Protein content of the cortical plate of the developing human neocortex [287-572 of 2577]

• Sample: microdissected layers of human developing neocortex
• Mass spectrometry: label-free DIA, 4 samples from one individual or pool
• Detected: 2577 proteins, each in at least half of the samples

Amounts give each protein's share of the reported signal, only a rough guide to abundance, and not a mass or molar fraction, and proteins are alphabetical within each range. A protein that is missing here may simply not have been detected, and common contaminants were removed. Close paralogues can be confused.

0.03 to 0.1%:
gene_name	accession	description
AASDHPPT	Q9NRN7	L-aminoadipate-semialdehyde dehydrogenase-phosphopantetheinyl transferase
ACAT1	P24752	Acetyl-CoA acetyltransferase, mitochondrial
ACAT2	Q9BWD1	Acetyl-CoA acetyltransferase, cytosolic
ACIN1	Q9UKV3	Apoptotic chromatin condensation inducer in the nucleus
ACLY	P53396	ATP-citrate synthase
ACP1	P24666	Low molecular weight phosphotyrosine protein phosphatase
ACTR1A	P61163	Alpha-centractin
ACTR2	P61160	Actin-related protein 2
ADD1	P35611	Alpha-adducin
AKR1A1	P14550	Aldo-keto reductase family 1 member A1
AKT3	Q9Y243	RAC-gamma serine/threonine-protein kinase
ALB	P02768	Albumin
ALDH2	P05091	Aldehyde dehydrogenase, mitochondrial
ANXA5	P08758	Annexin A5
AP1G1	O43747	AP-1 complex subunit gamma-1
AP1M1	Q9BXS5	AP-1 complex subunit mu-1
AP2S1	P53680	AP-2 complex subunit sigma
APEX1	P27695	DNA repair nuclease/redox regulator APEX1
APMAP	Q9HDC9	Adipocyte plasma membrane-associated protein
ARF1	P84077	ADP-ribosylation factor 1
ARF4	P18085	ADP-ribosylation factor 4
ARHGDIA	P52565	Rho GDP-dissociation inhibitor 1
ARL3	P36405	ADP-ribosylation factor-like protein 3
ARL6IP5	O75915	PRA1 family protein 3
ARPC1A	Q92747	Actin-related protein 2/3 complex subunit 1A
ARPC2	O15144	Actin-related protein 2/3 complex subunit 2
ARPC5	O15511	Actin-related protein 2/3 complex subunit 5
ATP2A2	P16615	Sarcoplasmic/endoplasmic reticulum calcium ATPase 2
BCL11A	Q9H165	BCL11 transcription factor A
CALM3	P0DP25	Calmodulin-3
CANX	P27824	Calnexin
CAPZA2	P47755	F-actin-capping protein subunit alpha-2
CAPZB	P47756	F-actin-capping protein subunit beta
CBX3	Q13185	Chromobox protein homolog 3
CBX5	P45973	Chromobox protein homolog 5
CDC5L	Q99459	Cell division cycle 5-like protein
CELF2	O95319	CUGBP Elav-like family member 2
CENPV	Q7Z7K6	Centromere protein V
CEP170	Q5SW79	Centrosomal protein of 170 kDa
CEP170P1	Q96L14	Cep170-like protein
CHD3	Q12873	Chromodomain-helicase-DNA-binding protein 3
CKAP4	Q07065	Cytoskeleton-associated protein 4
CNDP2	Q96KP4	Cytosolic non-specific dipeptidase
COPA	P53621	Coatomer subunit alpha
COPB1	P53618	Coatomer subunit beta
COPB2	P35606	Coatomer subunit beta'
CORO1A	P31146	Coronin-1A
CORO1C	Q9ULV4	Coronin-1C
COX6C	P09669	Cytochrome c oxidase subunit 6C
CPSF6	Q16630	Cleavage and polyadenylation specificity factor subunit 6
CROCC	Q5TZA2	Rootletin
CTBP1	Q13363	C-terminal-binding protein 1
CTBP2	P56545	C-terminal-binding protein 2
CTNNB1	P35222	Catenin beta-1
CTSD	P07339	Cathepsin D
CYB5R3	P00387	NADH-cytochrome b5 reductase 3
CYCS	P99999	Cytochrome c
CYRIA	Q9H0Q0	CYFIP-related Rac1 interactor A
DARS1	P14868	Aspartate--tRNA ligase, cytoplasmic
DCLK1	O15075	Serine/threonine-protein kinase DCLK1
DCTN2	Q13561	Dynactin subunit 2
DDB1	Q16531	DNA damage-binding protein 1
DDX23	Q9BUQ8	Probable ATP-dependent RNA helicase DDX23
DDX6	P26196	Probable ATP-dependent RNA helicase DDX6
DLST	P36957	Dihydrolipoyllysine-residue succinyltransferase component of 2-oxoglutarate dehydrogenase complex, mitochondrial
DNM1L	O00429	Dynamin-1-like protein
DNM2	P50570	Dynamin-2
DSP	P15924	Desmoplakin
EEF1D	P29692	Elongation factor 1-delta
EIF2S1	P05198	Eukaryotic translation initiation factor 2 subunit 1
EIF3B	P55884	Eukaryotic translation initiation factor 3 subunit B
EIF4A2	Q14240	Eukaryotic initiation factor 4A-II
EIF5A	P63241	Eukaryotic translation initiation factor 5A-1
EIF5A2	Q9GZV4	Eukaryotic translation initiation factor 5A-2
ELAVL3	Q14576	ELAV-like protein 3
EMD	P50402	Emerin
EML1	O00423	Echinoderm microtubule-associated protein-like 1
ENO2	P09104	Gamma-enolase
EPRS1	P07814	Bifunctional glutamate/proline--tRNA ligase
ESD	P10768	S-formylglutathione hydrolase
EZR	P15311	Ezrin
FARSB	Q9NSD9	Phenylalanine--tRNA ligase beta subunit
FASN	P49327	Fatty acid synthase
FBL	P22087	rRNA 2'-O-methyltransferase fibrillarin
FH	P07954	Fumarate hydratase, mitochondrial
FHL1	Q13642	Four and a half LIM domains protein 1
FKBP3	Q00688	Peptidyl-prolyl cis-trans isomerase FKBP3
G3BP2	Q9UN86	Ras GTPase-activating protein-binding protein 2
GART	P22102	Trifunctional purine biosynthetic protein adenosine-3
GATAD2B	Q8WXI9	Transcriptional repressor p66-beta
GET3	O43681	ATPase GET3
GLOD4	Q9HC38	Glyoxalase domain-containing protein 4
GNAS	Q5JWF2	Guanine nucleotide-binding protein G(s) subunit alpha isoforms XLas
GPI	P06744	Glucose-6-phosphate isomerase
GPM6A	P51674	Neuronal membrane glycoprotein M6-a
GRB2	P62993	Growth factor receptor-bound protein 2
GSTP1	P09211	Glutathione S-transferase P
GTF2I	P78347	General transcription factor II-I
H1-1	Q02539	Histone H1.1
HCFC1	P51610	Host cell factor 1
HDGF	P51858	Hepatoma-derived growth factor
HDGFL3	Q9Y3E1	Hepatoma-derived growth factor-related protein 3
HINT1	P49773	Adenosine 5'-monophosphoramidase HINT1
HMGB2	P26583	High mobility group protein B2
HNRNPAB	Q99729	Heterogeneous nuclear ribonucleoprotein A/B
HNRNPUL1	Q9BUJ2	Heterogeneous nuclear ribonucleoprotein U-like protein 1
HSD17B10	Q99714	3-hydroxyacyl-CoA dehydrogenase type-2
HSDL1	Q3SXM5	Inactive hydroxysteroid dehydrogenase-like protein 1
HSP90B2P	Q58FF3	Putative endoplasmin-like protein
HSPA4	P34932	Heat shock 70 kDa protein 4
HYOU1	Q9Y4L1	Hypoxia up-regulated protein 1
IARS1	P41252	Isoleucine--tRNA ligase, cytoplasmic
IGF2BP1	Q9NZI8	Insulin-like growth factor 2 mRNA-binding protein 1
IGF2BP2	Q9Y6M1	Insulin-like growth factor 2 mRNA-binding protein 2
INTS3	Q68E01	Integrator complex subunit 3
IRF2BPL	Q9H1B7	Probable E3 ubiquitin-protein ligase IRF2BPL
KBTBD11	O94819	Kelch repeat and BTB domain-containing protein 11
KCTD12	Q96CX2	BTB/POZ domain-containing protein KCTD12
KDM1A	O60341	Lysine-specific histone demethylase 1A
KHDRBS1	Q07666	KH domain-containing, RNA-binding, signal transduction-associated protein 1
KIF21B	O75037	Kinesin-like protein KIF21B
KPNB1	Q14974	Importin subunit beta-1
LASP1	Q14847	LIM and SH3 domain protein 1
LSS	P48449	Lanosterol synthase
LUC7L2	Q9Y383	Putative RNA-binding protein Luc7-like 2
MAP1LC3B	Q9GZQ8	Microtubule-associated protein 1 light chain 3 beta
MAPK1	P28482	Mitogen-activated protein kinase 1
MARCKS	P29966	Myristoylated alanine-rich C-kinase substrate
MTA2	O94776	Metastasis-associated protein MTA2
MTHFD1	P11586	C-1-tetrahydrofolate synthase, cytoplasmic
MYG1	Q9HB07	MYG1 exonuclease
NAA16	Q6N069	N-alpha-acetyltransferase 16, NatA auxiliary subunit
NAP1L4	Q99733	Nucleosome assembly protein 1-like 4
NASP	P49321	Nuclear autoantigenic sperm protein
NCOA5	Q9HCD5	Nuclear receptor coactivator 5
NDUFA13	Q9P0J0	NADH dehydrogenase [ubiquinone] 1 alpha subcomplex subunit 13
NNT	Q13423	NAD(P) transhydrogenase, mitochondrial
NOP56	O00567	Nucleolar protein 56
NOP58	Q9Y2X3	Nucleolar protein 58
NOVA1	P51513	RNA-binding protein Nova-1
NOVA2	Q9UNW9	RNA-binding protein Nova-2
NPEPPS	P55786	Puromycin-sensitive aminopeptidase
NSF	P46459	Vesicle-fusing ATPase
NUMA1	Q14980	Nuclear mitotic apparatus protein 1
OLA1	Q9NTK5	Obg-like ATPase 1
PABPC1L	Q4VXU2	Polyadenylate-binding protein 1-like
PABPC3	Q9H361	Polyadenylate-binding protein 3
PABPN1	Q86U42	Polyadenylate-binding protein 2
PAFAH1B1	P43034	Platelet-activating factor acetylhydrolase IB subunit beta
PARK7	Q99497	Parkinson disease protein 7
PDHA1	P08559	Pyruvate dehydrogenase E1 component subunit alpha, somatic form, mitochondrial
PDIA4	P13667	Protein disulfide-isomerase A4
PDXP	Q96GD0	Chronophin
PELP1	Q8IZL8	Proline-, glutamic acid- and leucine-rich protein 1
PGM2L1	Q6PCE3	Glucose 1,6-bisphosphate synthase
PHGDH	O43175	D-3-phosphoglycerate dehydrogenase
PITHD1	Q9GZP4	PITH domain-containing protein 1
PLD3	Q8IV08	5'-3' exonuclease PLD3
PPP1CB	P62140	Serine/threonine-protein phosphatase PP1-beta catalytic subunit
PPP2R1A	P30153	Serine/threonine-protein phosphatase 2A 65 kDa regulatory subunit A alpha isoform
PRDX3	P30048	Thioredoxin-dependent peroxide reductase, mitochondrial
PRDX5	P30044	Peroxiredoxin-5, mitochondrial
PRDX6	P30041	Peroxiredoxin-6
PRKAR2A	P13861	cAMP-dependent protein kinase type II-alpha regulatory subunit
PRMT8	Q9NR22	Protein arginine N-methyltransferase 8
PRPF6	O94906	Pre-mRNA-processing factor 6
PSMA1	P25786	Proteasome subunit alpha type-1
PSMB5	P28074	Proteasome subunit beta type-5
PSMC1	P62191	26S proteasome regulatory subunit 4
PSMC2	P35998	26S proteasome regulatory subunit 7
PSMC4	P43686	26S proteasome regulatory subunit 6B
PSMC5	P62195	26S proteasome regulatory subunit 8
PSMD1	Q99460	26S proteasome non-ATPase regulatory subunit 1
PSMD11	O00231	26S proteasome non-ATPase regulatory subunit 11
PSMD12	O00232	26S proteasome non-ATPase regulatory subunit 12
PSMD14	O00487	26S proteasome non-ATPase regulatory subunit 14
PSMD3	O43242	26S proteasome non-ATPase regulatory subunit 3
PSMD6	Q15008	26S proteasome non-ATPase regulatory subunit 6
PSMD8	P48556	26S proteasome non-ATPase regulatory subunit 8
PUF60	Q9UHX1	Poly(U)-binding-splicing factor PUF60
PYGB	P11216	Glycogen phosphorylase, brain form
QDPR	P09417	Dihydropteridine reductase
RAB18	Q9NP72	Ras-related protein Rab-18
RAP1B	P61224	Ras-related protein Rap-1b
RARS1	P54136	Arginine--tRNA ligase, cytoplasmic
RBBP4	Q09028	Histone-binding protein RBBP4
RBFOX1	Q9NWB1	RNA binding protein fox-1 homolog 1
RBM12	Q9NTZ6	RNA-binding protein 12
RBM15	Q96T37	RNA-binding protein 15
RCC2	Q9P258	Protein RCC2
RIOX1	Q9H6W3	Ribosomal oxygenase 1
RNPS1	Q15287	RNA-binding protein with serine-rich domain 1
RPL11	P62913	Large ribosomal subunit protein uL5
RPL12	P30050	Large ribosomal subunit protein uL11
RPL13AP3	Q6NVV1	Putative ribosomal protein uL13-like
RPL14	P50914	Large ribosomal subunit protein eL14
RPL18	Q07020	Large ribosomal subunit protein eL18
RPL18A	Q02543	Large ribosomal subunit protein eL20
RPL19	P84098	Large ribosomal subunit protein eL19
RPL21	P46778	Large ribosomal subunit protein eL21
RPL23	P62829	Large ribosomal subunit protein uL14
RPL23A	P62750	Large ribosomal subunit protein uL23
RPL29	P47914	Large ribosomal subunit protein eL29
RPL31	P62899	Large ribosomal subunit protein eL31
RPL34	P49207	Large ribosomal subunit protein eL34
RPL5	P46777	Large ribosomal subunit protein uL18
RPL7A	P62424	Large ribosomal subunit protein eL8
RPL9	P32969	Large ribosomal subunit protein uL6
RPN2	P04844	Dolichyl-diphosphooligosaccharide--protein glycosyltransferase subunit 2
RPS10P5	Q9NQ39	Putative ribosomal protein eS10-like
RPS14	P62263	Small ribosomal subunit protein uS11
RPS19	P39019	Small ribosomal subunit protein eS19
RPS20	P60866	Small ribosomal subunit protein uS10
RPS25	P62851	Small ribosomal subunit protein eS25
RPS28	P62857	Small ribosomal subunit protein eS28
RPS4Y1	P22090	Small ribosomal subunit protein eS4, Y isoform 1
RPS4Y2	Q8TD47	Small ribosomal subunit protein eS4, Y isoform 2
RPS5	P46782	Small ribosomal subunit protein uS7
RPS6	P62753	Small ribosomal subunit protein eS6
RPS7	P62081	Small ribosomal subunit protein eS7
RTN4	Q9NQC3	Reticulon-4
RUFY3	Q7L099	Protein RUFY3
RUVBL1	Q9Y265	RuvB-like 1
SAFB	Q15424	Scaffold attachment factor B1
SARS1	P49591	Serine--tRNA ligase, cytoplasmic
SART3	Q15020	Spliceosome associated factor 3, U4/U6 recycling protein
SEPTIN11	Q9NVA2	Septin-11
SF1	Q15637	Splicing factor 1
SF3A1	Q15459	Splicing factor 3A subunit 1
SFXN1	Q9H9B4	Sideroflexin-1
SHTN1	A0MZ66	Shootin-1
SLC25A11	Q02978	Mitochondrial 2-oxoglutarate/malate carrier protein
SLC25A4	P12235	ADP/ATP translocase 1
SLC25A5	P05141	ADP/ATP translocase 2
SMARCA5	O60264	SWI/SNF-related matrix-associated actin-dependent regulator of chromatin subfamily A member 5
SMC1A	Q14683	Structural maintenance of chromosomes protein 1A
SMC3	Q9UQE7	Structural maintenance of chromosomes protein 3
SND1	Q7KZF4	Staphylococcal nuclease domain-containing protein 1
SNRNP200	O75643	U5 small nuclear ribonucleoprotein 200 kDa helicase
SNRNP70	P08621	U1 small nuclear ribonucleoprotein 70 kDa
SNRPA	P09012	U1 small nuclear ribonucleoprotein A
SNRPE	P62304	Small nuclear ribonucleoprotein E
SOX5	P35711	Transcription factor SOX-5
SPTAN1	Q13813	Spectrin alpha chain, non-erythrocytic 1
SPTBN1	Q01082	Spectrin beta chain, non-erythrocytic 1
SRRM2	Q9UQ35	Serine/arginine repetitive matrix protein 2
SRRT	Q9BXP5	Serrate RNA effector molecule homolog
SRSF10	O75494	Serine/arginine-rich splicing factor 10
SRSF9	Q13242	Serine/arginine-rich splicing factor 9
SSBP1	Q04837	Single-stranded DNA-binding protein, mitochondrial
SSRP1	Q08945	FACT complex subunit SSRP1
STX7	O15400	Syntaxin-7
SUPT16H	Q9Y5B9	FACT complex subunit SPT16
TAGLN3	Q9UI15	Transgelin-3
TARDBP	Q13148	TAR DNA-binding protein 43
TBCA	O75347	Tubulin-specific chaperone A
TBR1	Q16650	T-box brain protein 1
TCERG1	O14776	Transcription elongation regulator 1
THRAP3	Q9Y2W1	Thyroid hormone receptor-associated protein 3
TOP1	P11387	DNA topoisomerase 1
TOP1MT	Q969P6	DNA topoisomerase I, mitochondrial
TRA2B	P62995	Transformer-2 protein homolog beta
TRAP1	Q12931	Heat shock protein 75 kDa, mitochondrial
TUBB4B	P68371	Tubulin beta-4B chain
TXN	P10599	Thioredoxin
TXNL1	O43396	Thioredoxin-like protein 1
UBA2	Q9UBT2	SUMO-activating enzyme subunit 2
UBE2I	P63279	SUMO-conjugating enzyme UBC9
UGGT1	Q9NYU2	UDP-glucose:glycoprotein glucosyltransferase 1
UQCRC2	P22695	Cytochrome b-c1 complex subunit 2, mitochondrial
USP5	P45974	Ubiquitin carboxyl-terminal hydrolase 5
USP7	Q93009	Ubiquitin carboxyl-terminal hydrolase 7
VAPA	Q9P0L0	Vesicle-associated membrane protein-associated protein A
VARS1	P26640	Valine--tRNA ligase
VAT1	Q99536	Synaptic vesicle membrane protein VAT-1 homolog
VDAC1	P21796	Non-selective voltage-gated ion channel VDAC1
WDR18	Q9BV38	WD repeat-containing protein 18
WDR82	Q6UXN9	WD repeat-containing protein 82
XPO1	O14980	Exportin-1
YBX1	P67809	Y-box-binding protein 1
YBX3	P16989	Y-box-binding protein 3
YLPM1	P49750	YLP motif-containing protein 1
YWHAB	P31946	14-3-3 protein beta/alpha
YWHAE	P62258	14-3-3 protein epsilon
ZNF207	O43670	BUB3-interacting and GLEBS motif-containing protein ZNF207
ZNF512	Q96ME7	Zinc finger protein 512